**Mus musculus Necap2 – Adaptin ear-binding coat-associated protein 2**

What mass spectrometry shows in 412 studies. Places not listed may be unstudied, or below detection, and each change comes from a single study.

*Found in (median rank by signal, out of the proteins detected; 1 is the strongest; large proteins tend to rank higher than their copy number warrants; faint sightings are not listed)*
reticulocytes  rank 300 of 2000 (1 study)
femur  rank 550 of 6200 (1 study)
pelvis  rank 600 of 6100 (1 study)
calvaria  rank 520 of 4600 (1 study)
forearm bone  rank 660 of 6400 (1 study)
cultured microglia  rank 870 of 7000 (1 study)
cancer-associated fibroblasts  rank 790 of 5500 (1 study)
peritoneal macrophages  rank 1000 of 6800 (1 study)
mast cells  rank 1200 of 6600 (1 study)
spinal cord macrophages  rank 1300 of 8400 (1 study)
bone marrow-derived macrophages  rank 1000 of 5100 (11 studies, middle half 950 to 1400)
Paneth cells (Mus musculus with Salmonella enterica)  rank 1000 of 4600 (1 study)
B16-F10 cells  rank 1300 of 7400 (1 study)
Paneth cells  rank 1000 of 4600 (1 study)
oocytes and preimplantation embryos  rank 780 of 2600 (1 study)
bone marrow  rank 1200 of 6200 (3 studies, 1200 to 1800)
microglia  rank 1300 of 6100 (8 studies, middle half 940 to 1700)
liver endothelial cells  rank 1100 of 4100 (1 study)
forebrain  rank 1500 of 7600 (1 study)
AML cells  rank 1300 of 5600 (1 study)
intestinal crypts  rank 1100 of 4100 (1 study)
liver sinusoidal endothelial cells  rank 1400 of 6500 (1 study)
macrophages  rank 1300 of 5500 (2 studies, 910 to 1800)
cortex  rank 1500 of 6700 (1 study)
IMG microglial cells  rank 1600 of 7700 (2 studies, 1500 to 1700)
preCFU-E bone marrow progenitors  rank 1200 of 4400 (1 study)
lineage-negative bone marrow cells  rank 1200 of 4000 (1 study)
MII oocytes  rank 1300 of 5200 (3 studies, 920 to 2200)
spleen  rank 1500 of 6300 (12 studies, middle half 1300 to 2000)
astrocytes  rank 1500 of 6800 (2 studies, 1500 to 1600)
thymus  rank 1700 of 7800 (3 studies, 1400 to 2000)
bone marrow pro/pre-B cells  rank 1200 of 4200 (1 study)
cortical GFP-negative cells  rank 1200 of 3900 (2 studies, 1000 to 1400)
bone marrow-derived macrophages (Mus musculus with Mycobacterium avium)  rank 890 of 2100 (1 study)
lung tumor  rank 1400 of 5500 (1 study)
lens fiber cells  rank 930 of 2300 (1 study)
gonadal white adipocytes  rank 1700 of 7600 (1 study)
subcutaneous white adipose tissue  rank 1600 of 6100 (3 studies, 1300 to 1700)
cortical astrocytes  rank 1600 of 6500 (1 study)
kidney glomerulus  rank 1900 of 8800 (1 study)
sciatic nerve  rank 1600 of 6400 (5 studies, 1400 to 2400)
BV-2 cells  rank 1700 of 7100 (2 studies, 1500 to 2000)
2-cell embryo  rank 1000 of 2200 (1 study)
bone marrow-derived dendritic cells  rank 1100 of 2900 (2 studies, 660 to 1600)
glomeruli  rank 2200 of 9700 (1 study)
peripheral nerve  rank 1200 of 2900 (1 study)
oocytes  rank 1300 of 3600 (4 studies, 1100 to 1400)
gonadal adipose tissue  rank 1800 of 6400 (1 study)
blastocyst  rank 1500 of 4300 (2 studies, 670 to 2300)
activated B cells  rank 2000 of 7800 (2 studies, 1700 to 2300)
N9 microglia  rank 1800 of 6300 (1 study)
full-grown oocytes  rank 1100 of 2200 (1 study)
1-cell embryo  rank 1200 of 2500 (1 study)
nucleus pulposus  rank 1500 of 4300 (1 study)
E0771 cells  rank 1900 of 6000 (1 study)
late 1-cell embryo  rank 1700 of 5200 (2 studies, 1400 to 2100)
B16 cells  rank 1800 of 5600 (1 study)
epididymal white adipose tissue  rank 1900 of 6200 (3 studies, 830 to 2700)
tear fluid  rank 880 of 1300 (2 studies, 690 to 1100)
calvarial osteoblasts  rank 1700 of 4800 (1 study)
corpus callosum  rank 1600 of 4500 (1 study)
CD4+ T cells  rank 2100 of 7100 (7 studies, 1600 to 3200)
lung  rank 1900 of 6000 (16 studies, middle half 1700 to 2200)
mammary tumor cells  rank 1300 of 2800 (2 studies, 1200 to 1400)
late 2-cell embryo  rank 1800 of 5200 (2 studies, 1300 to 2200)
Hoxb8-derived macrophages  rank 1800 of 5100 (2 studies, 1600 to 2000)
jejunum  rank 2200 of 7600 (2 studies, 2100 to 2300)
saliva  rank 1300 of 2700 (1 study)
spinal cord neural stem cells  rank 1900 of 5400 (1 study)
J774A.1 cells  rank 2000 of 5900 (1 study)
pancreas  rank 2200 of 7400 (2 studies, 1800 to 2600)
skin  rank 1900 of 5500 (2 studies, 1800 to 2000)
ovary  rank 2100 of 6900 (2 studies, 1800 to 2500)
kidney abscess (Mus musculus with Staphylococcus aureus)  rank 1200 of 2100 (1 study)
pericytes  rank 1800 of 5000 (1 study)
RAW264.7 cells  rank 1800 of 5100 (4 studies, 790 to 2100)
liver-recruited macrophages  rank 1800 of 4600 (1 study)
C2C12 cells  rank 2100 of 6100 (2 studies, 1800 to 2300)
striatum  rank 2400 of 7800 (3 studies, 1200 to 3600)
bone marrow monocytes  rank 1700 of 4100 (1 study)
gastric epithelial cells  rank 1800 of 4400 (1 study)
aorta  rank 1800 of 4600 (2 studies, 1400 to 2300)
γδT17 cells  rank 2100 of 6100 (1 study)
leukemia stem cells  rank 2100 of 6100 (2 studies)
pancreatic ductal adenocarcinoma xenograft (Homo sapiens with Mus musculus)  rank 1400 of 2800 (1 study)
Hoxb8-FL cells  rank 1400 of 2600 (1 study)
lens  rank 1500 of 3100 (2 studies, 1400 to 1600)
immortalized macrophages  rank 1900 of 4900 (1 study)
spleen B cells  rank 2100 of 5900 (2 studies, 1700 to 2500)
skeletal muscle  rank 2200 of 6500 (3 studies, 1100 to 2400)
CD8+ T cells  rank 2300 of 6800 (10 studies, middle half 2100 to 2400)
4-cell embryo  rank 1700 of 3600 (2 studies, 1000 to 2400)
MEF cells  rank 2000 of 5100 (1 study)
lung neutrophils  rank 1800 of 4000 (2 studies, 1700 to 1900)
adipose tissue  rank 2300 of 6500 (1 study)
subcutaneous adipose tissue  rank 2300 of 6200 (2 studies, 1700 to 2900)
natural killer cells  rank 2000 of 4600 (2 studies, 1500 to 2400)
paw skin  rank 2400 of 6900 (2 studies, 2300 to 2500)
abscess interface (Mus musculus with Staphylococcus aureus)  rank 1400 of 2200 (1 study)
naive CD4+ T cells  rank 1900 of 4200 (2 studies, 1800 to 2000)
distal colon  rank 2200 of 6000 (1 study)
proximal colon  rank 2200 of 5900 (1 study)
alveolar macrophages  rank 1800 of 4000 (1 study)
blood basophils  rank 1800 of 3700 (1 study)
intestinal epithelial cells  rank 2500 of 7300 (1 study)
pre-B cells  rank 1600 of 3000 (2 studies, 1200 to 2000)
visceral adipose tissue  rank 2300 of 6300 (2 studies, 2000 to 2700)
marginal zone B cells  rank 2100 of 4900 (1 study)
splenic marginal zone B cells  rank 2100 of 4900 (1 study)
brain endothelial cells  rank 2100 of 4900 (4 studies, 1500 to 3200)
intestine  rank 2600 of 7800 (2 studies, 2200 to 3100)
testis  rank 2400 of 6600 (6 studies, 2100 to 2600)
embryonic fibroblasts  rank 2400 of 6400 (20 studies, middle half 2000 to 2700)
midbrain  rank 2100 of 5100 (1 study)
BMA3.1A7 cells  rank 2300 of 5500 (1 study)
stomach  rank 2700 of 7700 (3 studies, 1800 to 3400)
B cells  rank 2600 of 6800 (2 studies, 1900 to 3200)
pancreatic cancer cells  rank 2600 of 7100 (1 study)
preMegE bone marrow progenitors  rank 2000 of 4200 (1 study)
bone marrow neutrophils  rank 2000 of 4000 (3 studies, 1600 to 2100)
Pfa1 cells  rank 2000 of 4100 (1 study)
cerebellum  rank 2600 of 6900 (3 studies, 1500 to 3800)
8-cell embryo  rank 2000 of 3900 (2 studies, 1200 to 2700)
cytotoxic T cells  rank 2600 of 6600 (5 studies, 2300 to 2600)
CGR8 cells  rank 2500 of 6000 (1 study)
spinal cord  rank 1900 of 3500 (3 studies, 1600 to 3000)
synovial fluid cells  rank 1800 of 3100 (1 study)
round spermatids  rank 2600 of 6100 (2 studies, 2100 to 3000)
immortalized bone marrow-derived macrophages  rank 2200 of 4400 (5 studies, 580 to 3500)
glomerulus  rank 2600 of 6300 (3 studies, 2000 to 3000)
lung fibroblasts  rank 2800 of 7100 (1 study)
spleen T cells  rank 1900 of 3300 (1 study)
bone marrow-derived dendritic cells (Mus musculus with Murine coronavirus)  rank 1700 of 2600 (1 study)
brown adipose tissue  rank 2500 of 5600 (6 studies, 2400 to 3200)
soleus muscle  rank 2200 of 4500 (2 studies, 1600 to 2900)
kidney  rank 2600 of 5700 (19 studies, middle half 2000 to 3000)
ileum  rank 2600 of 6100 (1 study)
colon epithelial cells  rank 2800 of 6800 (3 studies, 2200 to 3300)
GT1-7 cells  rank 2100 of 3700 (1 study)
activated CD4+ T cells  rank 2300 of 4600 (2 studies, 2200 to 2400)
small cell lung cancer cells  rank 2600 of 5700 (1 study)
bone marrow inflammatory monocytes  rank 2800 of 6700 (1 study)
T cells  rank 2700 of 6100 (3 studies, 2400 to 3200)
Th17 cells  rank 2300 of 4600 (2 studies, 2100 to 2600)
C2C12 myotubes  rank 2100 of 3800 (3 studies, 1300 to 4600)
RAW264.7 cells (Mus musculus with Streptococcus suis)  rank 1800 of 2800 (1 study)
activated splenocytes  rank 2500 of 5000 (1 study)
blood progenitor cells  rank 3200 of 8300 (1 study)
thoracic aorta  rank 3100 of 7900 (1 study)
cortical cultures (Mus musculus with Human alphaherpesvirus 1)  rank 2200 of 4100 (1 study)
mIMCD3 cells  rank 2600 of 5400 (1 study)
morula  rank 2300 of 4300 (2 studies, 1800 to 2800)
podocytes  rank 2600 of 5500 (2 studies, 2200 to 3100)
preosteoclasts  rank 2700 of 5600 (1 study)
large intestine  rank 3100 of 7300 (1 study)
splenic red pulp macrophages  rank 2900 of 6400 (1 study)
lymph node T cells  rank 3000 of 7000 (1 study)
glomerular endothelial cells  rank 2300 of 4000 (1 study)
spinal cord stem cell cultures  rank 2600 of 4900 (1 study)
small intestine  rank 3000 of 6900 (1 study)
Ba/F3 cells  rank 2800 of 5700 (1 study)
LM3 cells  rank 2800 of 5800 (1 study)
Th2 cells  rank 3200 of 7200 (1 study)
Hepa 1-6 cells  rank 2900 of 6100 (2 studies, 2400 to 3500)
hippocampus  rank 2800 of 5700 (12 studies, middle half 1900 to 3800)
tenocytes  rank 3000 of 6200 (1 study)
pancreatic epithelial cells  rank 2800 of 5400 (1 study)
muscle stem cells  rank 2900 of 5900 (2 studies, 2800 to 3000)
back skin  rank 2300 of 3600 (1 study)
cecum  rank 2500 of 4200 (1 study)
cortical cultures  rank 2500 of 4200 (1 study)
naive CD8+ T cells  rank 2600 of 4700 (2 studies, 2400 to 2900)
hematopoietic progenitor cells  rank 3100 of 6600 (1 study)
NIH-3T3 cells  rank 3000 of 6200 (4 studies, 2300 to 3600)
iKras PDAC cells  rank 2800 of 5100 (1 study)
thalamus  rank 3700 of 8800 (1 study)
hepatoma cells  rank 3600 of 8600 (1 study)
embryo head  rank 3400 of 7400 (1 study)
MutuDC cells  rank 3200 of 6400 (1 study)
kidney tubules  rank 3100 of 6100 (2 studies, 2400 to 3800)
colon  rank 3500 of 7500 (5 studies, 2200 to 3900)
diaphragm  rank 3200 of 6100 (1 study)
liver  rank 3300 of 6500 (29 studies, middle half 3000 to 4100)
embryonic stem cells  rank 3100 of 5600 (15 studies, middle half 2800 to 3400)
heart  rank 3200 of 6000 (5 studies, 2000 to 3900)
dorsal root ganglion  rank 4000 of 8800 (2 studies, 3500 to 4400)
left ventricle  rank 3000 of 5000 (2 studies, 2600 to 3400)
peritoneal exudate cells  rank 2900 of 4700 (1 study)
hypothalamus  rank 3400 of 6300 (5 studies, 1300 to 3900)
blood myeloid cells  rank 3300 of 6000 (1 study)
cerebral cortex  rank 3600 of 7000 (3 studies, 2400 to 5100)
fibroblasts  rank 3400 of 6400 (2 studies, 2900 to 3900)
quadriceps muscle  rank 2700 of 4000 (1 study)
pancreatic cancer organoids  rank 3100 of 5100 (1 study)
colon (Mus musculus with Citrobacter rodentium)  rank 3000 of 4700 (1 study)
cardiac outflow tract  rank 3400 of 6200 (1 study)
spermatogonia  rank 3700 of 7300 (1 study)
neural progenitor cells  rank 3500 of 6300 (1 study)
primary myoblasts  rank 3400 of 6000 (1 study)
nucleus accumbens  rank 3200 of 5400 (1 study)
CLU177 cells  rank 2800 of 4100 (1 study)
NSC-34 cells  rank 3500 of 6300 (1 study)
mini-oocytes  rank 3500 of 6000 (1 study)
skin fibroblasts  rank 3300 of 5400 (1 study)
peritoneal mast cells  rank 3100 of 4700 (1 study)
neural stem cells  rank 3700 of 6500 (2 studies, 2400 to 5000)
Hoxb8 progenitor cells  rank 3100 of 4800 (1 study)
neuroblastoma tumor  rank 4100 of 8200 (2 studies, 3400 to 4900)
brain  rank 3800 of 6900 (17 studies, middle half 2500 to 4100)
prefrontal cortex  rank 3700 of 6300 (2 studies, 3100 to 4300)
MH22a cells  rank 3700 of 6300 (1 study)
small intestine epithelium  rank 3300 of 4900 (1 study)
spermatocytes  rank 4000 of 7000 (1 study)
pluripotent stem cells  rank 4100 of 7000 (1 study)
colon epithelium (Mus musculus with Citrobacter rodentium)  rank 4000 of 6300 (1 study)
pancreatic islets  rank 4900 of 8400 (3 studies, 3800 to 5000)
ML-1 cells  rank 4500 of 7000 (1 study)
Neuro-2a cells  rank 4800 of 7200 (2 studies, 4600 to 5100)

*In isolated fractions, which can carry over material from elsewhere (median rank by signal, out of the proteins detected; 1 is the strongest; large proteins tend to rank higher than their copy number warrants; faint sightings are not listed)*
bone marrow, cytoplasm  rank 900 of 7300 (1 study)
gonadal white adipocytes, culture medium  rank 890 of 6900 (1 study)
bone marrow-derived dendritic cells, phagosomes  rank 560 of 2300 (1 study)
embryonic stem cells, chromatin  rank 1100 of 7900 (1 study)
striatum, synaptosomes  rank 1100 of 7800 (1 study)
bone marrow neutrophils, neutrophil extracellular traps (Mus musculus with SFTS virus)  rank 940 of 4200 (1 study)
bone marrow neutrophils, neutrophil extracellular traps  rank 1300 of 4600 (1 study)
MH-S cells, extracellular vesicles  rank 1300 of 4300 (1 study)
bone marrow, membranes  rank 1900 of 8500 (1 study)
brain microvessels, microvascular fragments  rank 2600 of 9100 (1 study)

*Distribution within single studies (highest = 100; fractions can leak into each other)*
late 1-cell embryo 100, MII oocytes 86, 4-cell embryo 80, late 2-cell embryo 79, down to blastocyst 34
cultured microglia 100, microglia 46, BV-2 cells 34
kidney 100, brain 52, liver 49
spleen 100, bone marrow 96, subcutaneous white adipose tissue 83, gonadal adipose tissue 69, down to heart 21
sciatic nerve 100, paw skin 85, dorsal spinal cord 52, dorsal root ganglion 37
fractions of 4T1 cells: large extracellular vesicles 100, small extracellular vesicles 72, 2800 g pellet 64, blebbisomes 39, down to motile vesicles 13

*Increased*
trametinib plus nintedanib (3 days) vs untreated — secreted proteins in concentrated culture supernatant of mouse 9091 pancreatic cancer cells — 1.6-fold (n=3)
trametinib plus nintedanib (7 days) vs untreated — secreted proteins in concentrated culture supernatant of mouse 9091 pancreatic cancer cells — 1.5-fold (n=3)
lysolecithin lesion at 7 dpi vs no injection — corpus callosum of mice — 1.8-fold (n=4)
lysolecithin lesion at 14 dpi vs no injection — corpus callosum of mice — 2-fold (n=5)
day 3 vs day 0 of reprogramming, wild-type — mouse embryonic fibroblasts and early iPSC colonies during reprogramming with Yamanaka factors — 1.6-fold (n=3)
day 3 vs day 0 of reprogramming, CYLD-deficient — mouse embryonic fibroblasts and early iPSC colonies during reprogramming with Yamanaka factors — 2-fold (n=3)
8 weeks high-fat diet vs 8 weeks regular chow — epididymal visceral white adipose tissue of mice — 1.9-fold (n=5)
4 weeks high-fat diet then 4 weeks chow vs 8 weeks regular chow — epididymal visceral white adipose tissue of mice — 2.2-fold (n=5)
differentiated enterocyte-like state (Wnt inhibition with IWP-2) vs crypt-like state (Wnt stimulation with CHIR99021) — mini-gut organoids grown from mouse Lgr5+ intestinal stem cells in Matrigel — 1.6-fold (n=3)
differentiated (Wnt inhibition, IWP-2) vs crypt-like (Wnt stimulation, CHIR99021) — mini-gut organoids grown in Matrigel from mouse Lgr5+ intestinal stem cells — 1.6-fold (n=3)
postnatal day 30 vs postnatal day 1, wild type — whole lenses of postnatal day 30 C57BL/6J mice vs whole lenses of postnatal day 1 C57BL/6J mice — 3.6-fold (n=3)
AML1-ETO-driven vs MLL-AF9-driven leukemia — leukemia stem cell-enriched GFP+Kit+ bone marrow cells from mice transplanted with LSK cells transduced with an oncogene — 2.4-fold (n=4)
IL-4 vs untreated — cultured primary mouse mast cells — 1.7-fold (n=4)
IgE and IL-4 vs untreated — cultured primary mouse mast cells — 2-fold (n=4)
IL-4 and IL-33 vs untreated — cultured primary mouse mast cells — 1.5-fold (n=4)
IgE, IL-4 and IL-33 vs untreated — cultured primary mouse mast cells — 1.6-fold (n=4)
valinomycin with oleic acid vs valinomycin alone — mouse NIH-3T3 fibroblasts — 2-fold (n=3)
Pkp2 conditional knockout vs control — right ventricle of mice — 1.4-fold (n=5)
proximal tubule megalin deletion vs Cre-negative control, before cardiac arrest and CPR — 24 h urine collections from adult LRP2(fl/fl);apoE-Cre mice — 5.4-fold (n=2)
high-fat diet vs control diet — visceral white adipose tissue of adult male C57BL/6 mice — 1.8-fold (n=6)

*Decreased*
Mtch2 siRNA knockdown vs control siRNA — mitochondria isolated from immortalized mouse brown adipocytes differentiated in culture — 1.8-fold (n=4)
CD3/CD28 activation for 48 h vs non-stimulated, empty vector — primary CD4+ T cells from mice transduced with an empty vector — 1.8-fold (n=4)
CD3/CD28 stimulation for 48 h vs not stimulated, Foxk1 knockout — CD8+ T cells from wild-type mice — 1.6-fold (n=4)
wild-type C. rodentium-attached cells (6 dpi) vs uninfected — EpCAM+ colonic epithelial cells sorted from distal colon of C57BL/6 mice — 1.7-fold (n=3)
CRM12 C. rodentium-attached cells (6 dpi) vs uninfected — EpCAM+ colonic epithelial cells sorted from distal colon of C57BL/6 mice — 2-fold (n=3)
CYLD-deficient vs wild-type, day 3 of reprogramming — mouse embryonic fibroblasts and early iPSC colonies during reprogramming with Yamanaka factors — 1.9-fold (n=3)
CYLD-deficient vs wild-type, day 4 of reprogramming — mouse embryonic fibroblasts and early iPSC colonies during reprogramming with Yamanaka factors — 2.1-fold (n=3)
48 h of epiblast-like cell induction vs untreated — mouse embryonic stem cells (E14TG2a) differentiated towards epiblast-like cells — 2-fold (n=4)
72 h of epiblast-like cell induction vs untreated — mouse embryonic stem cells (E14TG2a) differentiated towards epiblast-like cells — 3.5-fold (n=4)
epiblast-like stem cells (72 h) vs 2iL ground state — mouse E14Tg2a embryonic stem cells — 1.6-fold (n=3)
epiblast-like cells (48 h differentiation) vs naive embryonic stem cells, both wild type — epiblast-like cells differentiated for 48 h from mouse J1 embryonic stem cells vs naive mouse J1 embryonic stem cells cultured in 2i/LIF — 2.1-fold (n=3)
72 h vs 0 h — mouse embryonic stem cell-derived gastruloids — 1.6-fold (n=3)
96 h vs 0 h — mouse embryonic stem cell-derived gastruloids — 1.7-fold (n=3)
LPS (12 h) vs untreated — immortalised bone marrow-derived macrophages (iBMDM) from mice, control sgRNA — 2.2-fold (n=4)
LPS (6 h) vs untreated — immortalized mouse macrophages (wild type) — 1.7-fold (n=3)
LPS (24 h) vs untreated — immortalized mouse macrophages (wild type) — 2-fold (n=3)
LPS (24 h) vs untreated, in MARCKS knockout cells — immortalized mouse macrophages with CRISPR MARCKS knockout — 1.8-fold (n=3)
wild-type Citrobacter rodentium infection vs uninfected — intestinal epithelial cells isolated from the colon of mice — 1.5-fold (n=2)
zygotene vs leptotene spermatocytes — sorted male germ cells from mouse testis — 2.2-fold (n=3)

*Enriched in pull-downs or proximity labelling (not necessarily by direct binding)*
astrocyte TurboID pull-down vs tdTomato control pull-down, both PBS-injected — streptavidin pull-downs of biotinylated proteins from cortex of adult mice with astrocyte-specific AAV expression — 7.7-fold (n=3)
AP-2 alpha immunoprecipitation vs control IgG immunoprecipitation — anti-AP-2 alpha and control IgG immunoprecipitates from cerebellum of 8-week-old wild-type mice — quantified only in AP-2 alpha IP (n=4)
C15-TurboID proximity labeling vs 802-TurboID control — streptavidin pull-downs from mouse cells expressing ectromelia virus C15 protein constructs — 2.8-fold (n=5)

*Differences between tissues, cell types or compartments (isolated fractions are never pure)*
MoVes vs small EVs — extracellular vesicles from mouse 4T1 breast cancer cells — 3.9-fold lower (n=3)
MoVes vs large EVs — extracellular vesicles from mouse 4T1 breast cancer cells — 7.3-fold lower (n=3)
isolated brain endothelial cells vs full brain tissue — Mus musculus — 12-fold higher (n=4)
GFP-positive interneurons vs GFP-negative cells, both from sham mice — Mus musculus — 4.1-fold lower (n=6)
GFP-positive interneurons vs GFP-negative cells, both sham — Mus musculus — 1.5-fold higher (n=6)
kidney vs brain — Mus musculus — 1.9-fold higher (n=2)
kidney vs liver, ZT7 — Mus musculus nuclear extract — 2.7-fold higher (n=3)
lung vs liver, ZT7 — Mus musculus nuclear extract — 3.2-fold higher (n=3)
mesangial cells vs endothelial cells — Mus musculus — 2-fold lower (n=5)
pDC vs cDC1 — Mus musculus — 1.7-fold higher (n=4)
pDC vs cDC2 — Mus musculus — 1.6-fold higher (n=4)
preCFU-E vs preMegE, both wild type — Mus musculus — 2.4-fold higher (n=3)

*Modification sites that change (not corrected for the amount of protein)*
S181 phosphorylation (Q9D1J1): insulin (100 nM, 10 min) vs no insulin, in MPQ-treated cells — mouse 3T3-L1 adipocytes differentiated in culture — 1.8-fold higher (n=4)
S181 phosphorylation (Q9D1J1): TNF vs untreated, both insulin-stimulated — mouse 3T3-L1 adipocytes differentiated in culture — 1.7-fold higher (n=4)
S181 phosphorylation (Q9D1J1): antimycin A vs untreated, both insulin-stimulated — mouse 3T3-L1 adipocytes differentiated in culture — 1.6-fold lower (n=4)
S181 phosphorylation (Q9D1J1): Fgfr2 lacking exon 18 overexpression vs GFP — mouse NMuMG mammary epithelial cells stably expressing the indicated construct — 2.4-fold lower (n=4)
S181 phosphorylation (Q9D1J1): Fgfr2 lacking exon 18 vs full-length Fgfr2 — mouse NMuMG mammary epithelial cells stably expressing the indicated construct — 1.9-fold lower (n=4)